## Homo sapiens Microtubule-associated protein 1 light chain 3 beta (MAP1LC3B) [Q9GZQ8]

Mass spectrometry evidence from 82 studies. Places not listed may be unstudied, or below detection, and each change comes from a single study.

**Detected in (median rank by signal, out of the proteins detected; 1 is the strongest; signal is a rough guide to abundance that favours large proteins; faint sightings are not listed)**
double-positive cells | no. 230 of 5800 (1 study)
telencephalic organoids | no. 260 of 5900 (1 study)
neurons | no. 300 of 5800 (1 study)
myotubes | no. 490 of 4800 (1 study)
iPSC-derived astrocytes (Homo sapiens with JC polyomavirus) | no. 670 of 7600 (1 study)
cortical plate | no. 530 of 2600 (1 study)
retina | no. 990 of 4100 (2 studies, 590 to 1400)
ventricular zone | no. 800 of 2600 (1 study)
fibroblasts (Homo sapiens with human cytomegalovirus) | no. 1700 of 6600 (1 study)
glioma stem cells | no. 1900 of 6800 (2 studies, 1500 to 2300)
293T cells (Homo sapiens with Severe acute respiratory syndrome coronavirus 2) | no. 2000 of 7600 (1 study)
white matter | no. 2000 of 6900 (1 study)
293T cells | no. 2100 of 7600 (1 study)
astrocytes | no. 1800 of 5600 (1 study)
pancreatic stellate cells | no. 1600 of 4200 (1 study)
astrocytes (Homo sapiens with Severe acute respiratory syndrome coronavirus 2) | no. 1900 of 5600 (1 study)
astrocytes (Homo sapiens with Human immunodeficiency virus 1 with Severe acute respiratory syndrome coronavirus 2) | no. 2000 of 5600 (1 study)
U-87 MG cells | no. 1400 of 2500 (1 study)
Huh7 cells (Homo sapiens with Severe acute respiratory syndrome coronavirus 2) | no. 2300 of 7600 (1 study)
synovial fibroblasts | no. 1300 of 2200 (1 study)
hTERT RPE-1 cells | no. 2500 of 7800 (2 studies, 1300 to 3700)
CHLA-266 cells | no. 1500 of 2700 (1 study)
pancreatic cancer cells | no. 1900 of 4000 (1 study)
Huh7 cells (Homo sapiens with SARS coronavirus) | no. 2500 of 6500 (1 study)
hippocampal graft (Homo sapiens with Mus musculus) | no. 2800 of 7600 (1 study)
1321N1 cells | no. 3400 of 11000 (1 study)
HFFF-TERT fibroblasts (Homo sapiens with human cytomegalovirus) | no. 2800 of 7300 (1 study)
tumor pericytes | no. 2500 of 5600 (1 study)
HFFF-TERT fibroblasts | no. 2800 of 6900 (2 studies, 1700 to 3800)
HFFF-TERT fibroblasts (Homo sapiens with Vaccinia virus) | no. 2800 of 6900 (2 studies, 2100 to 3600)
UM-UC-3 cells | no. 2500 of 5200 (1 study)
glioblastoma stem cells | no. 2100 of 3400 (1 study)
fibroblasts | no. 2900 of 6800 (1 study)
OECM-1 cells | no. 2900 of 6700 (1 study)
fibroblasts (Homo sapiens with Human betaherpesvirus 5) | no. 3000 of 6900 (1 study)
Huh7 cells | no. 3200 of 7600 (3 studies, 2400 to 3600)
MDA-MB-231 cells | no. 2800 of 5600 (5 studies, 970 to 4300)
neuroepithelial stem cells | no. 2200 of 3200 (1 study)
kidney tubular epithelial cells | no. 3700 of 9200 (1 study)
cancer-associated fibroblasts | no. 3100 of 6400 (1 study)
Burkitt lymphoma tumor | no. 2800 of 4900 (1 study)
HCT116 cells | no. 3300 of 6700 (3 studies, 2800 to 4600)
MDA-MB-231-LM2 cells | no. 3000 of 5600 (1 study)
A375 cells | no. 3200 of 6000 (2 studies, 2300 to 4000)
pancreatic stroma | no. 3000 of 5300 (1 study)
HFFF-TERT fibroblasts (Homo sapiens with Human betaherpesvirus 5) | no. 3500 of 7000 (2 studies)
SW620 cells | no. 3800 of 7900 (1 study)
GSC456 glioblastoma stem cells | no. 3600 of 7000 (1 study)
BeWo b30 cells | no. 2700 of 4000 (1 study)
pancreatic duct-like organoids | no. 3100 of 5000 (2 studies, 2300 to 3900)
SW480 cells | no. 4000 of 7900 (1 study)
T24 cells | no. 3500 of 5700 (1 study)
cervical squamous cell carcinoma cells | no. 3700 of 6300 (1 study)
HEK293 cells | no. 4900 of 11000 (1 study)
iPSC-derived neuronal cells | no. 4100 of 7600 (1 study)
Calu-3 cells | no. 4100 of 7400 (1 study)
Calu-3 cells (Homo sapiens with Severe acute respiratory syndrome coronavirus 2) | no. 4200 of 7400 (2 studies, 4200 to 4300)
N/TERT-1 keratinocytes | no. 4100 of 6900 (1 study)
Caco-2 cells (Homo sapiens with Severe acute respiratory syndrome coronavirus 2) | no. 4300 of 7400 (1 study)
SNU-423 cells | no. 4100 of 6600 (1 study)
Caco-2 cells | no. 4300 of 7400 (1 study)
A549 cells | no. 4000 of 6200 (3 studies, 2400 to 4200)
colon organoids | no. 4400 of 7400 (1 study)
LM2 cells | no. 4400 of 7400 (1 study)
HaCaT cells | no. 4200 of 6600 (1 study)
HaCaT cells (Homo sapiens with Human alphaherpesvirus 1) | no. 4300 of 6600 (1 study)
melanoma | no. 4700 of 7300 (1 study)
K562 cells | no. 5000 of 8100 (1 study)
U937 cells | no. 4800 of 7300 (1 study)
MCF7 and T47D cells | no. 4800 of 7400 (1 study)
SK-MEL-28 cells | no. 6200 of 11000 (1 study)
lung | no. 5600 of 8800 (1 study)
MDA-MB-468 cells | no. 6300 of 11000 (1 study)

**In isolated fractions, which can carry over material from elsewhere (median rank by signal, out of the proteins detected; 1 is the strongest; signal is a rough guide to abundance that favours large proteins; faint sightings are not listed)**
HEK293T cells, lysosomes | no. 410 of 2600 (1 study)

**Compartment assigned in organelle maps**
cytoplasm | MRC-5 cells, fibroblasts
ribosome | SGBS adipocytes
proteasome | A549 cells

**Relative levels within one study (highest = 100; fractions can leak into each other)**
BT-549 cells 100, MDA-MB-231 cells 50, HCC1937 cells 47, SUM185PE cells 38, down to HCC1599 cells 19
Kasumi-2 cells 100, TANOUE cells 70, COG-LL-402h cells 70, RCH-ACV cells 64, down to ALL-PO cells 22

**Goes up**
cultured human cells (FamC set) | Torin plus ATR inhibitor vs Torin alone | 7.6× (n=4)
cultured human cells (FamB set) | Torin plus ATR inhibitor vs Torin alone | 6× (n=4)
human neocortex-derived neuroepithelial stem cell cultures | 120 days of differentiation vs undifferentiated stem cells | 1.9× (n=2)
normal human epidermal keratinocytes cultured from neonatal foreskin | Q-VD-OPh vs DMSO vehicle | 2.1× (n=3)
lysosomes purified from human HEK293T cells | LYSET knockout vs wild type | 4.7× (n=3)
human HepG2 cells | simvastatin (25 µM, 48 h) vs vehicle control | 2.5× (n=3, technical repeats)
human Huh7 hepatoma cells | SARS-CoV infection (24 h) vs mock | 1.5× (n=3)
H9 human embryonic stem cells differentiating into induced neurons by NGN2 induction | day 6 vs day 0 of neuronal differentiation | 1.6× (n=2)
H9 human embryonic stem cells differentiating into induced neurons by NGN2 induction | day 8 vs day 0 of neuronal differentiation | 1.6× (n=2)
H9 human embryonic stem cells differentiating into induced neurons by NGN2 induction | day 10 vs day 0 of neuronal differentiation | 2× (n=2)
H9 human embryonic stem cells differentiating into induced neurons by NGN2 induction | day 12 vs day 0 of neuronal differentiation | 3.1× (n=2)
chronically BRAF-inhibitor adapted human K029A melanoma cells | pitavastatin (24 h) vs DMSO, in LacZ-expressing cells | 1.5× (n=3)
human MCF10A cells | TGF-β1 (10 days) vs untreated | 3.2× (n=2)
human MDA-MB-231 breast cancer cells | palbociclib (7 days) vs DMSO, in serum-containing medium | 2.9× (n=2)
human MDA-MB-231 breast cancer cells | palbociclib (7 days) vs DMSO, serum-free medium for the last 24 h | 2.2× (n=3)
serum-free culture medium of human MDA-MB-231 breast cancer cells | palbociclib (7 days) vs DMSO | 2.1× (n=3)
human MIA PaCa-2 pancreatic cancer cells | JPH203 plus MK-2206 vs JPH203 alone | 2× (n=3)
primary human myotubes differentiated in culture from skeletal muscle myoblasts in serum-free medium | day 10 vs day 1 of differentiation, without IGF1 | 1.6× (n=4)
human ReNcell neural stem cells differentiated into neurons | day 3 vs day 0 of neuronal induction, 2D culture | 2.5× (n=2)
human ReNcell neural stem cells differentiated into neurons | day 8 vs day 0 of neuronal induction, 2D culture | 3.9× (n=2)
human ReNcell neural stem cells differentiated into neurons | day 18 vs day 0 of neuronal induction, 2D culture | 4.4× (n=2)
human ReNcell neural stem cells differentiated into neurons | day 3 vs day 0 of neuronal induction, 3D culture | 1.7× (n=2); this study has 2 more such comparisons
human U1 promonocytic cells latently infected with HIV-1 | DON vs untreated | 1.3× (n=3)
human U1 promonocytic cells latently infected with HIV-1 | DON plus prostratin vs untreated | 1.3× (n=3)

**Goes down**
human A431 epidermoid carcinoma cells | gefitinib (48 h) vs untreated, both with control siRNA | 1.5× (n=3)
cultured human cells (FamC set) | Torin vs DMSO | 2.2× (n=4)
cultured human cells (FamB set) | Torin vs DMSO | 1.9× (n=4)
human HepG2 cells wild type, cultured in 4.5 g/l glucose DMEM vs human HepG2 cells wild type, cultured in 1 g/l glucose DMEM | hyperglycemia vs normoglycemia in wild type cells | 75× (n=5)
human HFFF-TERT telomerase-immortalised foreskin fibroblasts | MVA infection (18 h) vs mock-infected | 1.5× (n=2)
human Huh7 hepatoma cells | MERS-CoV infection (24 h) vs mock | 1.4× (n=3)
human Ff-I01 iPSCs differentiated into hepatocyte-like cells in 2D culture | day 7 of differentiation vs day 0 iPSCs | 1.6× (n=3)
human Ff-I01 iPSCs differentiated into hepatocyte-like cells in 2D culture | day 9 of differentiation vs day 0 iPSCs | 2.2× (n=3)
human Ff-I01 iPSCs differentiated into hepatocyte-like cells in 2D culture | day 11 of differentiation vs day 0 iPSCs | 2.8× (n=3)
human Ff-I01 iPSCs differentiated into hepatocyte-like cells in 2D culture | day 13 of differentiation vs day 0 iPSCs | 3× (n=3); this study has 2 more such comparisons
human K029A melanoma cells | pitavastatin plus GGPP vs pitavastatin alone, in BRAF-inhibitor resistant cells | 1.4× (n=3)
pancreatic cells differentiated in vitro from human embryonic stem cell line HUES8 | day 59 duct-like organoids vs day 13 pancreatic progenitors | 1.9× (n=3)
PMA-differentiated human THP-1 macrophages | MVA infection (4 h) vs mock-infected (4 h) | 1.7× (n=2)
PMA-differentiated human THP-1 macrophages | MVA infection (12 h) vs mock-infected (12 h) | 1.9× (n=2)
PMA-differentiated human THP-1 macrophages | MVA infection with cytosine arabinoside (12 h) vs mock-infected (12 h) | 1.7× (n=2)

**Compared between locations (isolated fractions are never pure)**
Homo sapiens | cancer-associated fibroblasts vs cancer cell lines | 3.9× higher (n=3)
Homo sapiens | hSYN1::dTomato+ neurons vs SOX2::EGFP+ progenitors at day 40 | 2× higher (n=3)